## Gorab – RAB6-interacting golgin in Rattus norvegicus

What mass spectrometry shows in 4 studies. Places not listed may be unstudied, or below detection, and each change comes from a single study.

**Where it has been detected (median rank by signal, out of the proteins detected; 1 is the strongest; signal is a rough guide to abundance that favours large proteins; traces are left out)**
  INS-1E cells | no. 2900 of 10000 (1 study)
  PC12 cells | no. 2500 of 3900 (1 study)
  neurointermediate lobe of pituitary | no. 3500 of 7000 (1 study)

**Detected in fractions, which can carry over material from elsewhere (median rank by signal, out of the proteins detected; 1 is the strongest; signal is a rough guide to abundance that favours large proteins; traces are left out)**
  INS-1E cells, membranes | no. 2000 of 9300 (1 study)
  INS-1E cells, nucleus | no. 2300 of 9300 (1 study)

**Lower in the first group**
  thapsigargin 200 nM (24 h) vs untreated, in rat INS-1E insulinoma cells: 1.5× (n=2)